Proteome of duodenal biopsies from adults with treated coeliac disease before a gluten challenge (1 to 293 of 1174)

Duodenal biopsies were taken from adults with coeliac disease, kept on a gluten-free diet, during the run-in period before a two-week oral gluten challenge. The biopsies were formalin-fixed and paraffin-embedded, then scraped from slide sections for protein extraction. In coeliac disease, gluten triggers an immune response that flattens the villi and deepens the crypts, so these pre-challenge samples represent the treated, largely healed mucosa.

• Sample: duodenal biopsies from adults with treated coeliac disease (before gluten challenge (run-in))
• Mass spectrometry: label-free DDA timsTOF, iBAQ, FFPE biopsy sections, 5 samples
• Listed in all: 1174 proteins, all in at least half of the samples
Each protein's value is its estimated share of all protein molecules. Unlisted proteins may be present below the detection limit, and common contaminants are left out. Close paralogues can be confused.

• H4C1 [12%]
• H2AC14/H2AC12/H2AJ/… [4.9%]
• HBA1 [4.7%]
• ACTB/ACTG1 [4.6%]
• HBB [4.4%]
• IGKC [2.5%]
• H3-7/H3-5 [2%, found in 4 of 5]
• VIM [1.4%]
• TMSB4X [1.2%]
• UBA52/RPS27A/UBB/… [1.2%]
• KRT8 [1.1%]
• DEFA6 [0.91%]
• TUBA1B [0.9%]
• H2BC21/H2BC3/H2BC17/… [0.81%]
• TUBB [0.67%]
• H1-4 [0.67%]
• YWHAZ [0.64%]
• KRT19 [0.63%]
• CALM3/CALM2/CALM1 [0.57%]
• TPM3 [0.56%]
• DES [0.56%]
• RPS28 [0.55%]
• ACTA2/ACTG2 [0.55%]
• MYL6 [0.54%]
• FABP1/PRDM10 [0.53%]
• ATP5F1A [0.52%]
• AGR2 [0.52%, found in 4 of 5]
• ATP5F1B [0.52%]
• CBR1 [0.49%]
• KRT20 [0.48%]
• LMNA [0.47%]
• HSPA5 [0.46%]
• ANXA2/ANXA2P2 [0.46%]
• HNRNPA2B1 [0.44%]
• PFN1 [0.42%]
• EEF1A1/EEF1A1P5/EEF1A2 [0.42%]
• TXNDC5 [0.4%]
• RPSA [0.4%]
• ATP5MF [0.4%, found in 4 of 5]
• H1-5 [0.4%]
• RPL18 [0.39%]
• GAPDH [0.36%]
• H1-2 [0.35%]
• RPS14 [0.34%, found in 4 of 5]
• ENO1 [0.34%]
• P4HB [0.33%]
• COL1A2 [0.33%]
• PTMA [0.32%]
• IGHA1 [0.32%]
• TPI1 [0.31%]
• HNRNPA1/HNRNPA1L2 [0.31%]
• RNASE3 [0.3%]
• PDIA3 [0.3%]
• COL6A3 [0.28%]
• RBP2 [0.28%, found in 4 of 5]
• PDIA6 [0.28%]
• COX7A2 [0.28%, found in 4 of 5]
• HSPA8 [0.28%]
• H2AZ2/H2AZ1 [0.27%]
• PPIA [0.27%]
• H2BC13/H2BC14/H2BC15/… [0.27%, found in 4 of 5]
• TKFC [0.27%]
• RPS18 [0.26%]
• SRSF7 [0.26%]
• KRT18 [0.25%]
• ANXA4 [0.24%]
• PEBP1 [0.24%]
• MYL12A/MYL12B [0.24%]
• FAU [0.23%, found in 3 of 5]
• NACA [0.23%]
• RPS20 [0.22%]
• ATP1A1 [0.22%]
• MZB1 [0.22%]
• ALB [0.22%]
• HSPB1 [0.22%]
• TAGLN [0.22%]
• FABP2 [0.21%, found in 4 of 5]
• COL6A2 [0.2%]
• CYB5A [0.2%, found in 4 of 5]
• MSN [0.2%]
• LGALS4 [0.2%]
• TPM2 [0.2%]
• IGHM [0.2%]
• VIL1 [0.19%]
• FLNA [0.19%]
• LDHA [0.19%]
• ALDH1A1 [0.18%]
• GNG12 [0.18%, found in 4 of 5]
• MDH2 [0.18%]
• ALDH2 [0.18%]
• HSP90AA1 [0.17%]
• PDLIM1 [0.17%]
• ARHGDIA [0.17%]
• ALDOB [0.16%]
• RPL31 [0.16%, found in 4 of 5]
• ATP5F1D [0.16%, found in 4 of 5]
• YBX1 [0.16%]
• JCHAIN [0.16%, found in 4 of 5]
• ERH [0.16%]
• TAGLN2 [0.16%]
• FTL [0.15%, found in 4 of 5]
• UQCRB [0.15%]
• HSP90B1 [0.15%]
• COL6A1 [0.15%]
• RPS16 [0.15%]
• CFL1 [0.15%]
• S100A16 [0.15%]
• HNRNPK [0.15%]
• ACTN4 [0.14%]
• CES2 [0.14%]
• MYH14 [0.14%]
• RPS3 [0.14%, found in 4 of 5]
• RPL13 [0.14%]
• HNRNPA3 [0.14%]
• ARPC4 [0.14%, found in 4 of 5]
• MYH9 [0.14%]
• SLC25A5 [0.14%]
• CALD1 [0.14%]
• PRDX6 [0.13%, found in 4 of 5]
• PCK2 [0.13%]
• HNRNPAB [0.13%]
• ATP5PD [0.13%, found in 3 of 5]
• GSTA1 [0.13%, found in 4 of 5]
• CORO1A [0.13%]
• RPL35 [0.13%]
• ANXA5 [0.13%]
• TXN [0.12%, found in 4 of 5]
• PHB1 [0.12%]
• RPLP2 [0.12%]
• HMGB1/HMGB1P1 [0.12%, found in 4 of 5]
• GSTP1 [0.12%]
• RAB7A [0.12%]
• PGRMC2 [0.12%]
• HMGCS2 [0.12%]
• RPLP0/RPLP0P6 [0.12%]
• RNASE2 [0.12%]
• ANXA1 [0.12%]
• HSPE1 [0.12%]
• OAT [0.12%]
• VAMP3 [0.12%]
• UQCRC2 [0.12%]
• RPS19 [0.11%]
• HSPA9 [0.11%]
• CAVIN1 [0.11%]
• CAT [0.11%]
• SUB1 [0.11%]
• RPS9 [0.11%]
• RPL22 [0.11%, found in 4 of 5]
• YWHAQ [0.11%]
• REG3A [0.11%]
• IDH2 [0.11%]
• HEBP1 [0.11%, found in 4 of 5]
• MYH11 [0.11%]
• ACSL5 [0.11%]
• H1-0 [0.11%]
• SRSF1 [0.11%]
• PHB2 [0.11%]
• SLC25A11 [0.11%]
• TPD52 [0.11%]
• PRDX1 [0.1%]
• CYCS [0.1%]
• SFPQ [0.1%]
• PDIA4 [0.1%]
• HLA-B [0.1%]
• RAB1B/RAB1A/RAB1C [0.1%]
• SMIM24 [0.1%, found in 4 of 5]
• RPN1 [0.099%]
• PRDX5 [0.099%]
• LUM [0.097%]
• TPM4 [0.096%]
• GDI2 [0.095%]
• RPS10/RPS10P5 [0.095%]
• NHERF1 [0.094%]
• RAB5C [0.094%]
• PRDX4 [0.092%]
• MARCKSL1 [0.091%]
• RPL38 [0.09%, found in 4 of 5]
• IGLC1/IGLL5 [0.09%]
• COL1A1 [0.09%]
• HNRNPD [0.09%]
• LASP1 [0.089%]
• MTTP [0.088%]
• HSPA1A/HSPA1B [0.088%]
• RPL4 [0.088%]
• ANXA6 [0.088%]
• ARF4 [0.087%, found in 4 of 5]
• TKT [0.087%]
• ACADVL [0.085%]
• ALDOA [0.084%]
• HADHA [0.083%]
• ETFA [0.083%]
• ARF3/ARF1 [0.082%]
• AKR7A3 [0.082%]
• ACO2 [0.082%]
• GPI [0.082%]
• COX5A [0.081%]
• TUBB4B/TUBB4A [0.081%]
• APOA4 [0.081%]
• EEF1D [0.08%]
• RPL12 [0.08%]
• AKR1B10 [0.08%, found in 4 of 5]
• CLIC1 [0.078%]
• MARCKS [0.077%]
• SULT1A4/SULT1A3 [0.077%]
• HNRNPH1/HNRNPH2 [0.076%]
• SLC5A1 [0.076%]
• COX5B [0.076%, found in 4 of 5]
• TPM1 [0.075%]
• SORD [0.074%, found in 4 of 5]
• HSPD1 [0.074%]
• PSMB3 [0.073%]
• MVP [0.073%]
• DDX39B/DDX39A [0.073%]
• CPS1 [0.072%]
• FBP1 [0.072%]
• TUFM [0.071%]
• PKM [0.071%]
• SEC22B [0.071%, found in 3 of 5]
• PGAM1/PGAM2 [0.071%, found in 4 of 5]
• MT-CO2 [0.07%]
• RPL8 [0.07%]
• HNRNPU [0.069%]
• ETHE1 [0.069%]
• NDRG1 [0.069%]
• EFHD2 [0.068%]
• IGKV3-20/IGKV3D-20 [0.067%, found in 4 of 5]
• MDH1 [0.067%, found in 4 of 5]
• PGK1 [0.066%]
• VCP [0.066%]
• VCL [0.066%]
• AOC3 [0.065%]
• LGALS3 [0.065%]
• DLST [0.065%]
• RRBP1 [0.065%]
• NDUFB4 [0.064%, found in 4 of 5]
• CKMT1A [0.064%]
• PCBP1 [0.064%]
• IDH1 [0.064%]
• AKR7A2 [0.064%, found in 4 of 5]
• YWHAB [0.063%, found in 4 of 5]
• ECH1 [0.062%, found in 4 of 5]
• FABP5 [0.062%, found in 4 of 5]
• SUCLG2 [0.061%]
• HNRNPM [0.061%]
• HLA-DRA [0.06%]
• UQCRFS1/UQCRFS1P1 [0.06%]
• RPL23A [0.06%, found in 4 of 5]
• GSN [0.06%]
• DDT/DDTL [0.059%, found in 4 of 5]
• HLA-A [0.059%]
• CNN1 [0.059%, found in 4 of 5]
• HP1BP3 [0.058%]
• S100A14 [0.058%]
• AK3 [0.058%]
• EPX [0.058%]
• HNRNPC [0.058%]
• ECHS1 [0.058%]
• SERPINB6 [0.058%]
• HADHB [0.057%]
• RPL6 [0.057%]
• CNDP2 [0.057%, found in 4 of 5]
• LCP1 [0.057%]
• ATP5PF [0.057%, found in 4 of 5]
• DAZAP1 [0.057%]
• CANX [0.057%]
• RPS8 [0.057%]
• UQCRC1 [0.056%]
• GLIPR2 [0.055%, found in 4 of 5]
• RPS13 [0.055%, found in 4 of 5]
• SI [0.054%]
• DDX17 [0.054%]
• PTBP1 [0.054%]
• RAB8A [0.054%]
• CTSG [0.053%]
• CS [0.053%]
• SARNP [0.052%]
• DYNLRB2/DYNLRB1 [0.052%]
• APRT [0.052%, found in 4 of 5]
• GIP [0.052%, found in 4 of 5]
• AHCY [0.052%, found in 4 of 5]
• ALDH9A1 [0.051%]
• C1QBP [0.051%]
• TPP1 [0.051%]
• GSTK1 [0.05%]
• AKR1C3 [0.05%, found in 4 of 5]
• YWHAE [0.049%]
• CKAP4 [0.049%]
• RPL28 [0.049%, found in 3 of 5]
• HBD [0.048%]
• GNAI2 [0.048%]
• RPL11 [0.048%, found in 4 of 5]
• ATP5PB [0.048%]
• TGFBI [0.047%]

Histones are among the most abundant proteins, as is typical of nucleus-rich tissue sections. Haemoglobin comes from blood within the biopsy. Intestinal epithelial markers are well represented: liver-type fatty acid-binding protein FABP1 and keratin 20 from enterocytes, the Paneth-cell defensin DEFA6 and the goblet-cell protein AGR2, while desmin and smooth-muscle actin reflect the muscularis mucosae.